**Caenorhabditis elegans CELE_K02F6.7 Tudor domain-containing protein**

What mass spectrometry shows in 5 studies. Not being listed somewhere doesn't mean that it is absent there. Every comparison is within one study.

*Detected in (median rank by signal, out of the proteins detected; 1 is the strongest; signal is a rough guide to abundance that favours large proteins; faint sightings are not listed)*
  embryo	rank 1100 of 1900 (1 study)
  whole organism	rank 3200 of 5200 (2 studies, 3000 to 3400)

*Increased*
  day 5 vs day 1 of adulthood, wild type [whole adult C. elegans worms]: 2.7-fold (n=4)
  day 15 vs day 1 of adulthood, wild type [whole adult C. elegans worms]: 3.9-fold (n=4)
  cisplatin (300 ug/ml, 6 h) vs untreated [1-day-old adult Caenorhabditis elegans wild-type worms]: 1.6-fold (n=4)
  cisplatin (300 ug/ml, 6 h) vs untreated, in sek-1 mutants [1-day-old adult Caenorhabditis elegans sek-1 mutant worms]: 1.6-fold (n=4)

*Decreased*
  daf-2(e1370) vs wild type, both at day 15 of adulthood [whole adult C. elegans worms]: quantified only in WT day 15 (n=4)